Cardiac phosphoproteome of mice combining ErbB2 knock-in with ERRα knockout, versus wild type

Mice carrying the hypomorphic ErbB2 cDNA knock-in allele were crossed with ERRα knockout mice, and hearts from 15-week-old males were compared with wild-type hearts. Phosphopeptides were enriched on titanium dioxide and quantified label-free. ErbB2 (HER2) is a receptor tyrosine kinase that supports cardiomyocyte survival, and ERRα is a nuclear receptor driving mitochondrial and fatty acid oxidation genes. Co-targeting both is being considered in HER2-positive breast cancer, and these double-mutant mice develop a more severe dilated cardiomyopathy.

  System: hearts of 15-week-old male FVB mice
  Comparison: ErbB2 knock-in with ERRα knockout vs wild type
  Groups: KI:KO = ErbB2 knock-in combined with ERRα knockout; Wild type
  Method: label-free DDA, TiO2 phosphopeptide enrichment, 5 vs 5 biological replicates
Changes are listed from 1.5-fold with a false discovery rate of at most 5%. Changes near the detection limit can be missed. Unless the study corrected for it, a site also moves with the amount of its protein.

Of 1078 phosphorylation sites compared, 118 were higher and 102 lower in “KI:KO” than in “Wild type”.

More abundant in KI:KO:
gene	site	protein id	protein	fold	replicates agreeing
Cavin4	S257	A2AMM0	Caveolae-associated protein 4	8-fold	5/5
Aldoa	S36	P05064	Fructose-bisphosphate aldolase A	7.9-fold	5/5
Synpo2l	T718	Q8BWB1	Synaptopodin 2-like protein	7.8-fold	3/3
Eif4g1	T214	Q6NZJ6	Eukaryotic translation initiation factor 4 gamma 1	7.6-fold	5/5
Cobll1	S359	Q3UMF0	Cordon-bleu protein-like 1	5.6-fold	3/3
Naca	S1579	P70670	Nascent polypeptide-associated complex subunit alpha, muscle-specific form	5.6-fold	5/5
Ablim1	S494	Q8K4G5	Actin-binding LIM protein 1	5.3-fold	5/5
Pak2	S2	Q8CIN4	Serine/threonine-protein kinase PAK 2	5.1-fold	5/5
Pygb	S15	Q8CI94	Glycogen phosphorylase, brain form	5.1-fold	5/5
Cobll1	S897	Q3UMF0	Cordon-bleu protein-like 1	4.3-fold	5/5
Smap	S17	Q9R0P4	Small acidic protein	4.2-fold	5/5
Smtnl2	S98	Q8CI12	Smoothelin-like protein 2	4.2-fold	5/5
Synpo2l	T710	Q8BWB1	Synaptopodin 2-like protein	4.2-fold	5/5
Ehbp1l1	S284	Q99MS7	EH domain-binding protein 1-like protein 1	4.1-fold	5/5
Svil	S220	Q8K4L3	Supervillin	3.8-fold	5/5
Cobll1	S366	Q3UMF0	Cordon-bleu protein-like 1	3.7-fold	5/5
Plekha6	S1142	Q7TQG1	Pleckstrin homology domain-containing family A member 6	3.6-fold	4/4
Plekha6	T1140	Q7TQG1	Pleckstrin homology domain-containing family A member 6	3.6-fold	4/4
Alkbh3	S28	Q8K1E6	Alpha-ketoglutarate-dependent dioxygenase alkB homolog 3	3.6-fold	2/2
Smtnl2	T96	Q8CI12	Smoothelin-like protein 2	3.6-fold	5/5
Ube4b	S105	Q9ES00	Ubiquitin conjugation factor E4 B	3.5-fold	4/4
Steap3	S17 and/or S20	Q8CI59	Metalloreductase STEAP3	3.4-fold	5/5
Sorbs2	S251	Q3UTJ2	Sorbin and SH3 domain-containing protein 2	3.4-fold	5/5
Slc2a4	S10	P14142	Solute carrier family 2, facilitated glucose transporter member 4	3.3-fold	5/5
H1-2	S2	P15864	Histone H1.2	3.2-fold	5/5
Mtus2	S1286	Q3UHD3	Microtubule-associated tumor suppressor candidate 2 homolog	3.2-fold	4/4
Pfkfb2	S486	P70265	6-phosphofructo-2-kinase/fructose-2,6-bisphosphatase 2	3.1-fold	5/5
Palmd	T270	Q9JHU2	Palmdelphin	3.1-fold	5/5
Cobll1	S384	Q3UMF0	Cordon-bleu protein-like 1	3-fold	5/5
Tvp23b	T199	Q9D8T4	Golgi apparatus membrane protein TVP23 homolog B	2.9-fold	5/5
Twf2	S349	Q9Z0P5	Twinfilin-2	2.9-fold	5/5
Ttn	S34488	A2ASS6	Titin	2.9-fold	5/5
Smtnl2	S250	Q8CI12	Smoothelin-like protein 2	2.8-fold	5/5
Cobll1	T304	Q3UMF0	Cordon-bleu protein-like 1	2.8-fold	5/5
Xirp2	S1212	Q4U4S6	Xin actin-binding repeat-containing protein 2	2.7-fold	5/5
Pfkl	S775	P12382	ATP-dependent 6-phosphofructokinase, liver type	2.7-fold	5/5
Prp4k	S88 and/or S94	Q61136	Serine/threonine-protein kinase PRP4 homolog	2.7-fold	4/4
Ccdc110	S662	Q3V125	Coiled-coil domain-containing protein 110	2.6-fold	5/5
Kif1c	S1089	O35071	Kinesin-like protein KIF1C	2.6-fold	5/5
Ckm	S372	P07310	Creatine kinase M-type	2.6-fold	5/5
Palmd	S252	Q9JHU2	Palmdelphin	2.6-fold	5/5
Eif4g1	S1189	Q6NZJ6	Eukaryotic translation initiation factor 4 gamma 1	2.5-fold	5/5
Pde4a	S333	O89084	3',5'-cyclic-AMP phosphodiesterase 4A	2.5-fold	5/5
Ranbp3	S463	Q9CT10	Ran-binding protein 3	2.5-fold	5/5
Sort1	S819	Q6PHU5	Sortilin	2.5-fold	4/4
Srrm2	S2019 and/or T2021 and/or S2023	Q8BTI8	Serine/arginine repetitive matrix protein 2	2.5-fold	4/4
Ccny	S326	Q8BGU5	Cyclin-Y	2.5-fold	5/5
Vcl	S97	Q64727	Vinculin	2.4-fold	4/4
Paxbp1	S264	P58501	PAX3- and PAX7-binding protein 1	2.4-fold	2/2
Sipa1l2	S1488	Q80TE4	Signal-induced proliferation-associated 1-like protein 2	2.3-fold	4/4
Tmem51	S114	Q99LG1	Transmembrane protein 51	2.3-fold	5/5
Cobll1	T298	Q3UMF0	Cordon-bleu protein-like 1	2.3-fold	4/4
Sec22b	S137	O08547	Vesicle-trafficking protein SEC22b	2.3-fold	5/5
Cfl1	S3	P18760	Cofilin-1	2.2-fold	5/5
Mdh1	S241	P14152	Malate dehydrogenase, cytoplasmic	2.2-fold	5/5
Ndrg1	T366	Q62433	Protein NDRG1	2.2-fold	5/5
Sorbs2	S239	Q3UTJ2	Sorbin and SH3 domain-containing protein 2	2.2-fold	5/5
Mtfr1l	S100	Q9CWE0	Mitochondrial fission regulator 1-like	2.2-fold	5/5
Des	S68	P31001	Desmin	2.2-fold	5/5
Hnrnpu	S4	Q8VEK3	Heterogeneous nuclear ribonucleoprotein U	2.1-fold	5/5
Cacnb2	S510	Q8CC27	Voltage-dependent L-type calcium channel subunit beta-2	2-fold	5/5
Srf	S220	Q9JM73	Serum response factor	2-fold	4/4
Ppp1r12b	S29	Q8BG95	Protein phosphatase 1 regulatory subunit 12B	2-fold	5/5
Ttll12	S11	Q3UDE2	Tubulin--tyrosine ligase-like protein 12	2-fold	5/5
Sync	S3	Q9EPM5	Syncoilin	1.9-fold	5/5
Tpd52l2	S180	Q9CYZ2	Tumor protein D54	1.9-fold	5/5
Obscn	T5752	A2AAJ9	Obscurin	1.8-fold	5/5
Dmd	S3616	P11531	Dystrophin	1.8-fold	5/5
Srrm1	S572 and/or S574	Q52KI8	Serine/arginine repetitive matrix protein 1	1.8-fold	5/5
Svil	S510	Q8K4L3	Supervillin	1.8-fold	5/5
Gng5	S2	Q80SZ7	Guanine nucleotide-binding protein G(I)/G(S)/G(O) subunit gamma-5	1.8-fold	5/5
Acin1	S477	Q9JIX8	Apoptotic chromatin condensation inducer in the nucleus	1.8-fold	5/5
Bclaf1	S177	Q8K019	Bcl-2-associated transcription factor 1	1.8-fold	5/5
Sorbs2	S339	Q3UTJ2	Sorbin and SH3 domain-containing protein 2	1.8-fold	5/5
Tns2	S1087	Q8CGB6	Tensin-2	1.8-fold	5/5
Mlip	S129	Q5FW52	Muscular LMNA-interacting protein	1.8-fold	5/5
Thrap3	S679	Q569Z6	Thyroid hormone receptor-associated protein 3	1.7-fold	5/5
Eif5b	S215	Q05D44	Eukaryotic translation initiation factor 5B	1.6-fold	5/5
Prph	S57	P15331	Peripherin	1.6-fold	5/5
Slc16a1	S491	P53986	Monocarboxylate transporter 1	1.6-fold	5/5
Pdcd5	S119	P56812	Programmed cell death protein 5	1.5-fold	5/5
Carhsp1	S31	Q9CR86	Calcium-regulated heat stable protein 1	1.5-fold	5/5
H1-5	S2	P43276	Histone H1.5	1.5-fold	5/5
Vcl	S346	Q64727	Vinculin	1.5-fold	5/5

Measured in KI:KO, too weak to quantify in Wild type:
gene name	residue	accession	name	replicates detected
Dock7	S898	Q8R1A4	Dedicator of cytokinesis protein 7	4/5
Rabl6	S436 and/or S438	Q5U3K5	Rab-like protein 6	4/5
Rasip1	S286	Q3U0S6	Ras-interacting protein 1	4/5
Uqcrc2	S368	Q9DB77	Cytochrome b-c1 complex subunit 2, mitochondrial	5/5
Synpo2l	S368	Q8BWB1	Synaptopodin 2-like protein	4/5
Synpo2l	S371	Q8BWB1	Synaptopodin 2-like protein	4/5
Palld	S116	Q9ET54	Palladin	5/5
Xrn2	S471	Q9DBR1	5'-3' exoribonuclease 2	4/5
Rbm20	S1026	Q3UQS8	RNA-binding protein 20	4/5
Eml1	S159	Q05BC3	Echinoderm microtubule-associated protein-like 1	4/5
Irf2bpl	S637	Q8K3X4	Probable E3 ubiquitin-protein ligase IRF2BPL	5/5
Akt1s1	T247	Q9D1F4	Proline-rich AKT1 substrate 1	5/5
Tns2	S830	Q8CGB6	Tensin-2	4/5
Ppp1r1b	S192	Q60829	Protein phosphatase 1 regulatory subunit 1B	4/5
Hdgfl2	S466 and/or S476	Q3UMU9	Hepatoma-derived growth factor-related protein 2	4/5
Ptms	S2 and/or S5	Q9D0J8	Parathymosin	4/5
Adcy9	S613	P51830	Adenylate cyclase type 9	4/5
Pus1	T422	Q9WU56	Pseudouridylate synthase 1 homolog	5/5
Cacna1c	S77	Q01815	Voltage-dependent L-type calcium channel subunit alpha-1C	5/5
Mbd2	S410	Q9Z2E1	Methyl-CpG-binding domain protein 2	4/5
Ranbp10	S361	Q6VN19	Ran-binding protein 10	4/5
Plec	T4037	Q9QXS1	Plectin	4/5
Slc4a3	S296	P16283	Anion exchange protein 3	4/5
Bltp1	S2755	A2AAE1	Bridge-like lipid transfer protein family member 1	4/5
Bag3	T560	Q9JLV1	BAG family molecular chaperone regulator 3	4/5
Pcyt1a	S362	P49586	Choline-phosphate cytidylyltransferase A	4/5
Xirp2	S815	Q4U4S6	Xin actin-binding repeat-containing protein 2	5/5
Tnni3	S200	P48787	Troponin I, cardiac muscle	5/5
Gmps	S332	Q3THK7	GMP synthase [glutamine-hydrolyzing]	5/5
Pkp4	S446	Q68FH0	Plakophilin-4	5/5
Pdap1	S176	Q3UHX2	28 kDa heat- and acid-stable phosphoprotein	4/5
Arhgef40	S959	Q3UPH7	Rho guanine nucleotide exchange factor 40	5/5
Naca	S1285	P70670	Nascent polypeptide-associated complex subunit alpha, muscle-specific form	5/5
Naca	S1423	P70670	Nascent polypeptide-associated complex subunit alpha, muscle-specific form	4/5

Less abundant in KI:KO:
symbol	site	protein id	protein name	fold	replicates agreeing
Rbm8a	S166 and/or S168	Q9CWZ3	RNA-binding protein 8A	49-fold	4/4
Eif4g1	S1597	Q6NZJ6	Eukaryotic translation initiation factor 4 gamma 1	17-fold	2/2
Aak1	T672	Q3UHJ0	AP2-associated protein kinase 1	15-fold	3/3
Naca	S1078	P70670	Nascent polypeptide-associated complex subunit alpha, muscle-specific form	15-fold	2/2
Myl7	S23	Q9QVP4	Myosin regulatory light chain 2, atrial isoform	13-fold	2/2
Naca	S1074	P70670	Nascent polypeptide-associated complex subunit alpha, muscle-specific form	13-fold	2/2
Taldo1	S4	Q93092	Transaldolase	11-fold	4/4
Tjp2	S265 and/or S267	Q9Z0U1	Tight junction protein 2	11-fold	4/4
Gsk3a	S2	Q2NL51	Glycogen synthase kinase-3 alpha	9.9-fold	2/2
Myom1	S863	Q62234	Myomesin-1	9-fold	4/4
Speg	S2441	Q62407	Striated muscle-specific serine/threonine-protein kinase	7.8-fold	3/3
Rilp	S293 and/or S294	Q5ND29	Rab-interacting lysosomal protein	7.3-fold	5/5
Pdha1	S232	P35486	Pyruvate dehydrogenase E1 component subunit alpha, somatic form, mitochondrial	7-fold	5/5
Aak1	S674	Q3UHJ0	AP2-associated protein kinase 1	6.8-fold	5/5
Plec	S4396	Q9QXS1	Plectin	6.3-fold	5/5
Ryr2	S2810	E9Q401	Ryanodine receptor 2	5.6-fold	5/5
Thumpd1	S86 and/or S88	Q99J36	THUMP domain-containing protein 1	5.5-fold	5/5
Synpo2	S618	Q91YE8	Synaptopodin-2	4.3-fold	3/3
Ttn	Y33867	A2ASS6	Titin	4.2-fold	3/3
Dcaf8	S123 and/or S124	Q8N7N5	DDB1- and CUL4-associated factor 8	3.9-fold	5/5
Ttn	S33915	A2ASS6	Titin	3.8-fold	5/5
Ttn	S301	A2ASS6	Titin	3.7-fold	5/5
Ttn	T299	A2ASS6	Titin	3.7-fold	5/5
Ttn	S33875	A2ASS6	Titin	3.4-fold	5/5
Ttn	S33880	A2ASS6	Titin	3.4-fold	5/5
Tra2a	S94 and/or S96 and/or S98	Q6PFR5	Transformer-2 protein homolog alpha	3.3-fold	3/3
Palmd	S370 and/or S375	Q9JHU2	Palmdelphin	3.3-fold	4/4
Ttn	S288	A2ASS6	Titin	3.1-fold	5/5
Ttn	S281	A2ASS6	Titin	3.1-fold	5/5
Ttn	S283	A2ASS6	Titin	3.1-fold	5/5
Fxr1	S514	Q61584	RNA-binding protein FXR1	3-fold	4/4
Synpo2l	Y135	Q8BWB1	Synaptopodin 2-like protein	3-fold	3/3
Gja1	S364	P23242	Gap junction alpha-1 protein	2.9-fold	5/5
Naca	T590	P70670	Nascent polypeptide-associated complex subunit alpha, muscle-specific form	2.8-fold	5/5
Eif3b	S79	Q8JZQ9	Eukaryotic translation initiation factor 3 subunit B	2.8-fold	5/5
Des	S32	P31001	Desmin	2.7-fold	5/5
Srrm1	S733	Q52KI8	Serine/arginine repetitive matrix protein 1	2.7-fold	2/2
Srrm2	S231 and/or T233	Q8BTI8	Serine/arginine repetitive matrix protein 2	2.7-fold	5/5
Myl2	S14 and/or S15	P51667	Myosin regulatory light chain 2, ventricular/cardiac muscle isoform	2.6-fold	5/5
Des	S28	P31001	Desmin	2.5-fold	5/5
Cavin1	S389 and/or S391	O54724	Caveolae-associated protein 1	2.5-fold	5/5
Synpo2l	S140	Q8BWB1	Synaptopodin 2-like protein	2.5-fold	5/5
Sorbs1	T51	Q62417	Sorbin and SH3 domain-containing protein 1	2.4-fold	5/5
Larp7	T251	Q05CL8	La-related protein 7	2.4-fold	5/5
Myoz2	T111	Q9JJW5	Myozenin-2	2.3-fold	5/5
Osbpl8	S807 and/or S808 and/or S810	B9EJ86	Oxysterol-binding protein-related protein 8	2.3-fold	5/5
Ttn	S262 and/or S264 and/or T266	A2ASS6	Titin	2.2-fold	5/5
Ttn	S34113	A2ASS6	Titin	2.2-fold	4/4
Ndrg2	S332	Q9QYG0	Protein NDRG2	2.2-fold	5/5
Eef1akmt1	S2 and/or S4	Q9CY45	EEF1A lysine methyltransferase 1	2.2-fold	5/5
Csrp3	S95	P50462	Cysteine and glycine-rich protein 3	2.1-fold	5/5
Ndrg2	T330	Q9QYG0	Protein NDRG2	2.1-fold	5/5
Srrm2	S434	Q8BTI8	Serine/arginine repetitive matrix protein 2	2-fold	5/5
Sorbs1	S58	Q62417	Sorbin and SH3 domain-containing protein 1	2-fold	4/4
Dsp	S2 and/or S7	E9Q557	Desmoplakin	2-fold	5/5
Ndrg2	S328	Q9QYG0	Protein NDRG2	2-fold	5/5
Srrm2	S433 and/or S435	Q8BTI8	Serine/arginine repetitive matrix protein 2	2-fold	5/5
Ttn	S34065	A2ASS6	Titin	1.9-fold	5/5
Gja1	S365	P23242	Gap junction alpha-1 protein	1.9-fold	5/5
Tacc2	S514	Q9JJG0	Transforming acidic coiled-coil-containing protein 2	1.9-fold	5/5
Tacc2	S510	Q9JJG0	Transforming acidic coiled-coil-containing protein 2	1.9-fold	5/5
Epn3	S172	Q91W69	Epsin-3	1.9-fold	5/5
Cavin3	S165 and/or S166	Q91VJ2	Caveolae-associated protein 3	1.9-fold	5/5
Plec	S4625	Q9QXS1	Plectin	1.9-fold	5/5
Ttn	S34464	A2ASS6	Titin	1.8-fold	5/5
Xpc	S875 and/or S876	P51612	DNA repair protein complementing XP-C cells homolog	1.8-fold	5/5
Ttn	S34470	A2ASS6	Titin	1.8-fold	5/5
Ttn	S34063	A2ASS6	Titin	1.8-fold	5/5
Synpo2l	S787	Q8BWB1	Synaptopodin 2-like protein	1.7-fold	5/5
Jph2	S479	Q9ET78	Junctophilin-2	1.7-fold	5/5
Jph2	T483	Q9ET78	Junctophilin-2	1.7-fold	5/5
Synpo2l	T138	Q8BWB1	Synaptopodin 2-like protein	1.7-fold	5/5
Ryr2	T2809	E9Q401	Ryanodine receptor 2	1.6-fold	5/5
Gja1	S328	P23242	Gap junction alpha-1 protein	1.6-fold	5/5
Ndrg2	S338	Q9QYG0	Protein NDRG2	1.6-fold	5/5
Ttn	S34457	A2ASS6	Titin	1.6-fold	5/5
Tnni3	S5	P48787	Troponin I, cardiac muscle	1.6-fold	5/5
Ryr2	S2813	E9Q401	Ryanodine receptor 2	1.6-fold	5/5
Psma3	S250	O70435	Proteasome subunit alpha type-3	1.5-fold	5/5

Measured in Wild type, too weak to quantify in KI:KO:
gene	residue	protein id	protein	replicates detected
Otud7b	S467	B2RUR8	OTU domain-containing protein 7B	4/5
Synpo2	S899	Q91YE8	Synaptopodin-2	4/5
Ablim1	T477	Q8K4G5	Actin-binding LIM protein 1	4/5
Bag3	S270 and/or S274	Q9JLV1	BAG family molecular chaperone regulator 3	4/5
Ubr4	S208 and/or S212	A2AN08	E3 ubiquitin-protein ligase UBR4	4/5
Eif2b5	S713 and/or S714	Q8CHW4	Translation initiation factor eIF2B subunit epsilon	4/5
Mmut	S747	P16332	Methylmalonyl-CoA mutase, mitochondrial	4/5
Ctnna3	S197	Q65CL1	Catenin alpha-3	4/5
Dido1	S802 and/or S806	Q8C9B9	Death-inducer obliterator 1	5/5
Cmya5	S745 and/or S746	Q70KF4	Cardiomyopathy-associated protein 5	4/5
Patl1	S184	Q3TC46	Protein PAT1 homolog 1	4/5
Paxbp1	S560	P58501	PAX3- and PAX7-binding protein 1	4/5
Raf1	S301	Q99N57	RAF proto-oncogene serine/threonine-protein kinase	4/5
Srrm1	S616	Q52KI8	Serine/arginine repetitive matrix protein 1	4/5
Tbc1d4	T575 and/or S577	Q8BYJ6	TBC1 domain family member 4	5/5
Strip2	S328	Q8C9H6	Striatin-interacting proteins 2	4/5
Mlxipl	S25	Q99MZ3	Carbohydrate-responsive element-binding protein	4/5
Ablim3	S277 and/or S282	Q69ZX8	Actin-binding LIM protein 3	4/5
Mpdz	S809	Q8VBX6	Multiple PDZ domain protein	5/5
Csnk2b	S3	P67871	Casein kinase II subunit beta	4/5
Ambra1	S388	A2AH22	Activating molecule in BECN1-regulated autophagy protein 1	4/5
Gpsm3	S58	Q3U1Z5	G-protein-signaling modulator 3	4/5
Pum2	S181	Q80U58	Pumilio homolog 2	4/5

Several glucose-handling sites rise, among them GLUT4 (Slc2a4) S10, Pfkfb2 S486 and glycogen phosphorylase S15. Pyruvate dehydrogenase E1α S232, an inhibitory PDK site, falls. Many sarcomeric and calcium-handling proteins also change, including multiple titin sites, ryanodine receptor 2 S2810 and plectin; these levels were not normalized to parent-protein abundance.